**At3g59840 (Allyl alcohol dehydrogenase-like protein) in Arabidopsis thaliana**

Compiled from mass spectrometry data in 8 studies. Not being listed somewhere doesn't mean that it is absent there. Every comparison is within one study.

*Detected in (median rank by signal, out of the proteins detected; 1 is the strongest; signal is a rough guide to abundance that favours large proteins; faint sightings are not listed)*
* leaf — no. 1900 of 3300 (2 studies, 1600 to 2100)
* seedling — no. 2600 of 5400 (3 studies, 2000 to 3000)
* leaf epidermis — no. 2600 of 3700 (1 study)
* cell suspension culture — no. 3100 of 4800 (1 study)
* shoot — no. 3700 of 6100 (2 studies)